Mus musculus Ubiquitin-like protein 3 (Ubl3)

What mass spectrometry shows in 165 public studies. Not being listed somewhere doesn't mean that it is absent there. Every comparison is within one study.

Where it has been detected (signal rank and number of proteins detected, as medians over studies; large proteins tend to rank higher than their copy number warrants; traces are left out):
- sciatic nerve: rank 1500 of 6700 (4 studies, 780 to 2600)
- pancreatic cancer cells: rank 2300 of 7100 (1 study)
- C2C12 myotubes: rank 2300 of 5300 (2 studies, 1900 to 2700)
- Hepa 1-6 cells: rank 2500 of 6100 (2 studies, 1100 to 3800)
- kidney tubules: rank 2500 of 6100 (2 studies)
- adipose tissue: rank 2600 of 6500 (1 study)
- Th2 cells: rank 2900 of 7200 (2 studies, 2100 to 3700)
- quadriceps muscle: rank 2400 of 4700 (2 studies, 1800 to 3000)
- peripheral nerve: rank 1900 of 2900 (1 study)
- cerebellum: rank 2900 of 6500 (4 studies, 1600 to 4000)
- small intestine: rank 2800 of 6000 (2 studies, 2100 to 3600)
- gonadal white adipocytes: rank 3200 of 7600 (1 study)
- lung: rank 3000 of 6600 (11 studies, middle half 2000 to 3300)
- spinal cord macrophages: rank 3500 of 8400 (1 study)
- dorsal root ganglion: rank 3400 of 7900 (3 studies, 1800 to 3400)
- gonadal adipose tissue: rank 3000 of 6400 (1 study)
- splenic red pulp macrophages: rank 3100 of 6400 (1 study)
- corpus callosum: rank 2800 of 5100 (2 studies, 2600 to 2900)
- brain: rank 3200 of 6800 (14 studies, middle half 2300 to 4400)
- liver-recruited macrophages: rank 2600 of 4600 (1 study)
- hippocampus: rank 3100 of 6300 (10 studies, middle half 2400 to 3500)
- BV-2 cells: rank 3500 of 8100 (1 study)
- microglia: rank 3300 of 6700 (6 studies, 1600 to 4300)
- hepatoma cells: rank 3900 of 8600 (1 study)
- peritoneal macrophages: rank 3500 of 6800 (1 study)
- subcutaneous white adipose tissue: rank 3300 of 6100 (3 studies, 3100 to 3900)
- cytotoxic T cells: rank 3500 of 6800 (3 studies, 3400 to 4600)
- epididymal white adipose tissue: rank 3500 of 6700 (2 studies)
- heart: rank 3300 of 6000 (1 study)
- striatum: rank 3500 of 6700 (4 studies, 3300 to 5200)
- prefrontal cortex: rank 3400 of 6400 (1 study)
- pancreas: rank 3700 of 7400 (2 studies, 3100 to 4300)
- cardiomyocytes: rank 3200 of 5500 (1 study)
- testis: rank 4000 of 8400 (3 studies, 2800 to 7300)
- astrocytes: rank 3600 of 6800 (2 studies, 2600 to 4600)
- cultured microglia: rank 3700 of 7000 (1 study)
- colon epithelium (Mus musculus with Citrobacter rodentium): rank 3500 of 6300 (1 study)
- hypothalamus: rank 3700 of 6700 (4 studies, 3000 to 4400)
- brown adipose tissue: rank 3500 of 6000 (3 studies, 3100 to 3900)
- brain endothelial cells: rank 3400 of 5500 (3 studies, 2300 to 3500)
- aorta: rank 3100 of 4800 (1 study)
- thalamus: rank 4300 of 8800 (1 study)
- kidney: rank 3800 of 6700 (7 studies, 2800 to 6300)
- jejunum: rank 4000 of 7600 (2 studies, 2800 to 5300)
- activated B cells: rank 4100 of 7800 (2 studies, 4100 to 4200)
- liver: rank 3900 of 7100 (3 studies, 3500 to 4900)
- B16 cells: rank 3500 of 5600 (1 study)
- intestinal epithelial cells: rank 4100 of 7300 (1 study)
- cortex: rank 3900 of 6700 (1 study)
- bone marrow-derived macrophages: rank 3800 of 6300 (3 studies, 3700 to 4300)
- retina: rank 4100 of 6900 (2 studies, 4000 to 4100)
- cerebral cortex: rank 4100 of 7100 (4 studies, 3700 to 4900)
- immortalized bone marrow-derived macrophages: rank 3500 of 5100 (1 study)
- colon: rank 4700 of 8800 (3 studies, 4100 to 6000)
- large intestine: rank 4300 of 7300 (1 study)
- hippocampal neurons: rank 4500 of 8000 (1 study)
- stomach: rank 4400 of 7400 (2 studies, 3900 to 4800)
- bone marrow inflammatory monocytes: rank 4300 of 6700 (1 study)
- forebrain: rank 4600 of 7600 (1 study)
- spinal cord stem cell cultures: rank 4700 of 7700 (1 study)
- liver sinusoidal endothelial cells: rank 4300 of 6500 (1 study)
- CD8+ T cells: rank 4400 of 6900 (2 studies, 4200 to 4600)
- hematopoietic progenitor cells: rank 4400 of 6600 (1 study)
- round spermatids: rank 4500 of 7000 (1 study)
- ML-1 cells: rank 4500 of 7000 (1 study)
- colon epithelial cells: rank 4700 of 7300 (2 studies, 4400 to 5000)
- embryonic stem cells: rank 4800 of 7500 (2 studies, 4200 to 5300)
- IMG microglial cells: rank 5000 of 7700 (2 studies, 4500 to 5400)
- embryo head: rank 4800 of 7400 (1 study)
- thymus: rank 5100 of 8000 (1 study)
- CD4+ T cells: rank 5000 of 7400 (3 studies, 2800 to 5300)
- intestine: rank 5300 of 8000 (1 study)
- glomeruli: rank 5900 of 9700 (1 study)
- spleen: rank 5500 of 8300 (3 studies, 2900 to 5800)
- cortical neurons: rank 5700 of 8600 (1 study)
- embryonic fibroblasts: rank 6100 of 8800 (1 study)

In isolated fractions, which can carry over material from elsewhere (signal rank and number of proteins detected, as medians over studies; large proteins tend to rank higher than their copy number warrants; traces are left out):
- B16-F1 cells, extracellular vesicles: rank 57 of 1500 (1 study)
- B16-F1R2 cells, extracellular vesicles: rank 81 of 1500 (1 study)
- B16-F10 cells, extracellular vesicles: rank 110 of 1400 (2 studies, 100 to 110)
- sciatic nerve, myelin: rank 220 of 1000 (1 study)
- brain and spinal cord, myelin: rank 1100 of 4400 (1 study)
- brain microvessels, microvascular fragments: rank 1800 of 9100 (1 study)
- gonadal white adipocytes, culture medium: rank 1900 of 6900 (1 study)
- bone marrow, membranes: rank 2100 of 8500 (1 study)

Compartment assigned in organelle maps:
- plasma membrane: liver, E14TG2a cells

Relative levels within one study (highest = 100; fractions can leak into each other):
- brain 100, kidney 58, liver 30
- lung 100, brain 71, gonadal adipose tissue 49, small intestine 48, down to kidney 17
- sciatic nerve 100, dorsal spinal cord 39, dorsal root ganglion 21, paw skin 10
- fractions of 4T1 cells: small extracellular vesicles 100, motile vesicles 47, large extracellular vesicles 31, 2800 g pellet 24, down to blebbisomes 13

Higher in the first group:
- adipocyte-derived extracellular vesicles from epididymal white adipose tissue of male C57BL/6J mice, isolated by ultracentrifugation; obese vs lean mice, ultracentrifugation-isolated AdEVs: 1.6x (n=4)
- primary B cells from mouse lymph nodes, activated in culture; LPS + IL-4 stimulation vs naive: 2.8x (n=3)
- primary B cells from mouse lymph nodes; activated vs naive: 17x (n=3)
- CD19+ B cells sorted from lymph nodes of adult C57BL/6 mice; LPS and IL-4 (24 h) vs naive: 4.1x (n=3)
- B cells purified from lymph nodes of adult C57BL/6 mice; anti-CD40 + IL-4 (40 h) vs naive: 3.4x (n=3)
- B cells purified from lymph nodes of adult C57BL/6 mice; anti-IgM + IL-4 (40 h) vs naive: 1.8x (n=3)
- cytoplasmic fraction of bone marrow cells from INR leukemic mice co-cultured with bone marrow endothelial cells; Compound 27 Elovl1 inhibitor (5 days) vs vehicle: 1.6x (n=3)
- myelin purified from brains of mice; Fa2h knockout vs wild type, at 13 months of age: 1.4x (n=3)
- brain of C57BL/6J mice; 4 weeks vs 1 week of age: 1.8x (n=9)
- primary CD4+ T cells from mice transduced with an empty vector; CD3/CD28 activation for 48 h vs non-stimulated, empty vector: 1.6x (n=4)
- kidney of C57BL/6J mice; 4 weeks vs 1 week of age: 2x (n=10)
- cultured primary mouse mast cells; IL-4 and IL-33 vs untreated: 1.6x (n=4)
- cultured primary mouse mast cells; IgE, IL-4 and IL-33 vs untreated: 1.6x (n=4)
- MutuDC dendritic cell line from mouse; bafilomycin A1 vs mock: 3.6x (n=3)
- phagosomes isolated from RAW264.7 mouse macrophages; IFN-γ activation vs resting: 2x (n=3)
- sciatic nerve of C57BL/6J mice; 14-week-old vs 4-week-old females: 1.8x (n=3)
- back skin of adult mice; imiquimod with vehicle gel vs vehicle gel only: 2.3x (n=6)
- sorted male germ cells from mouse testis; early diplotene vs late pachytene spermatocytes: 1.6x (n=3)
- spleen of C57BL/6J mice; 4 weeks vs 1 week of age: quantified only in 4 weeks (n=10)
- subcutaneous white adipose tissue of adult male C57BL/6 mice; high-fat diet vs control diet: 2x (n=6)

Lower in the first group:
- B cells purified from lymph nodes of adult C57BL/6 mice; anti-IgM + anti-CD40 (40 h) vs naive: 3.8x (n=3)
- C2C12 mouse myotubes; sorafenib vs DMSO: 2.3x (n=3)
- CD8+ T cells from wild-type mice; CD3/CD28 stimulation for 48 h vs not stimulated, Foxk1 knockout: 1.6x (n=4)
- EpCAM+ colonic epithelial cells sorted from distal colon of C57BL/6 mice; wild-type C. rodentium-attached cells (6 dpi) vs uninfected: 1.9x (n=3)
- EpCAM+ colonic epithelial cells sorted from distal colon of C57BL/6 mice; CRM12 C. rodentium-attached cells (6 dpi) vs uninfected: 1.6x (n=3)
- corpus callosum of mice; lysolecithin lesion at 14 dpi vs no injection: 1.6x (n=5)
- in vitro activated cytotoxic T lymphocytes from mouse, maintained in IL-2; cycloheximide vs none, during 4.5 h anti-CD3 restimulation, wild type: 1.8x (n=4)
- in vitro activated cytotoxic T lymphocytes from mouse, maintained in IL-2; cycloheximide vs none, during 4.5 h anti-CD3 restimulation, Usp30 knockout: 2.1x (n=4)
- medium conditioned for 24 h by gonadal white adipose tissue adipocytes from high-fat-diet-fed mice; medium from Atg7 knockout adipocytes vs medium from wild type adipocytes, both on high-fat diet: 1.9x (n=4)
- intestinal epithelial cells isolated from the colon of mice; wild-type Citrobacter rodentium infection vs uninfected: 1.4x (n=2)
- cultured mouse keratinocytes co-cultured with dermal fibroblasts; Foxn1 overexpression vs GFP control, both in hypoxia: 2.2x
- quiescent primary lung fibroblasts from mice, grown to confluence in culture; 450 mOsm/l medium vs 350 mOsm/l control, both at 37 °C: 1.5x (n=2)
- right ventricle of mice; Pkp2 conditional knockout vs control: 1.4x (n=5)
- sciatic nerve of 4-week-old male mice; spared nerve injury vs sham surgery, 14 days after: 1.8x (n=6)
- back skin of adult mice; cligosiban vs vehicle gel, both with imiquimod: 1.6x (n=6)

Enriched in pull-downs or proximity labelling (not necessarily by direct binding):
- anti-HA pull-downs from homozygous VPS35 D620N knock-in mouse embryonic fibroblasts; LysoTag lysosome IP vs mock IP: 5.4x (n=6)
- anti-HA lysosome immunoprecipitates from mouse Neuro-2a neuroblastoma cells; TMEM192-3xHA anti-HA LysoIP vs untagged background, cells without human APOE: 8.6x (n=3)
- anti-HA lysosome immunoprecipitates from mouse Neuro-2a neuroblastoma cells; TMEM192-3xHA anti-HA LysoIP vs untagged background, cells expressing human APOE4: 12x (n=3)

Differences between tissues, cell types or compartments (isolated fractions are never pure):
- extracellular vesicles from mouse 4T1 breast cancer cells; MoVes vs small EVs: 1.9x lower (n=3)
- Mus musculus; dorsal spinal cord vs dorsal root ganglia: 1.8x higher (n=6)
- Mus musculus; kidney vs brain: 1.8x lower (n=2)
- Mus musculus nuclear extract; kidney vs liver, ZT4: quantified only in Kidney ZT4 (n=3)
- Mus musculus; liver vs brain: 3.4x lower (n=2)
- Mus musculus; lung vs kidney: quantified only in lung (n=3)
- Mus musculus nuclear extract; lung vs liver, ZT7: quantified only in Lung ZT7 (n=3)
- Mus musculus T-cell blasts; TIS vs parental cell lysate: quantified only in CD4 TIS (n=3)
- Mus musculus T-cell blasts; exosomes vs parental cell lysate: quantified only in CD4 exosomes (n=3)
- Mus musculus T-cell blasts; TIS vs parental cell lysate: quantified only in CD8 TIS (n=3)
- Mus musculus T-cell blasts; exosomes vs parental cell lysate: quantified only in CD8 exosomes (n=3)